**Zymomonas mobilis ZMO0642 (Flagellar protein FliL)**

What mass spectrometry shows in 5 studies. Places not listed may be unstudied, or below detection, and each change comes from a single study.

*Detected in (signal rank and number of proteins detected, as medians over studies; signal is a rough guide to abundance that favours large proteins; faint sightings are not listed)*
cultured cells — rank 1100 of 1600 (3 studies, 660 to 1100)

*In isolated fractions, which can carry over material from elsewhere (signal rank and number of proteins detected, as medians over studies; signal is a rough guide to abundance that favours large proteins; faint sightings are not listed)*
cultured cells, culture medium — rank 340 of 1200 (1 study)

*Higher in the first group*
cell pellets of Zymomonas mobilis ZM4 expressing Caulobacter crescentus glycosyl hydrolase GH3 | cellobiose-adapted growth vs glucose growth | 2x (n=3)
cell pellets of Zymomonas mobilis ZM4 expressing Caulobacter crescentus glycosyl hydrolase GH3 | sucrose-adapted growth vs glucose growth | 1.6x (n=3)
Zymomonas mobilis ZM4 cells grown in minimal medium with glucose vs Zymomonas mobilis ZM4 cells grown in rich medium with glucose | minimal vs rich medium, anaerobic, growth phase | 1.8x (n=3)
Zymomonas mobilis ZM4 cells grown in minimal medium with glucose vs Zymomonas mobilis ZM4 cells grown in rich medium with glucose | minimal vs rich medium, anaerobic, stationary phase | 2x (n=3)

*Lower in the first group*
extracellular fraction (culture supernatant) of Zymomonas mobilis ZM4 expressing Caulobacter crescentus glycosyl hydrolase GH3 | cellobiose-adapted growth vs glucose growth | 1.8x (n=3)
extracellular fraction (culture supernatant) of Zymomonas mobilis ZM4 expressing Caulobacter crescentus glycosyl hydrolase GH3 | sucrose-adapted growth vs glucose growth | 3x (n=3)
Zymomonas mobilis ZM4 cultures grown anaerobically | 100% hydrolysate vs minimal medium | 2.8x (n=3)